Bordetella pertussis Amino acid ABC transporter ATP-binding protein (BP3828)

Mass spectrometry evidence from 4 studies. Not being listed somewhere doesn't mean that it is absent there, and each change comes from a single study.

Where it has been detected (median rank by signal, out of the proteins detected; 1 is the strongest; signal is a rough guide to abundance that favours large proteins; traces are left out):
  cultured cells  #350 of 1500 (4 studies, 300 to 750)

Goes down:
  iron-depleted vs iron-replete medium, wild type, in Bordetella pertussis Tohama I cultured in Steiner-Scholte medium: 2.4× (n=4)
  iron-depleted vs iron-replete medium, hfq mutant, in Bordetella pertussis Tohama I cultured in Steiner-Scholte medium: 2.1× (n=4)
  RisR (BP3222) deletion vs wild type, both under virulent non-modulating conditions, in Bordetella pertussis Tohama I cells grown in Stainer-Scholte medium: 2.1× (n=5)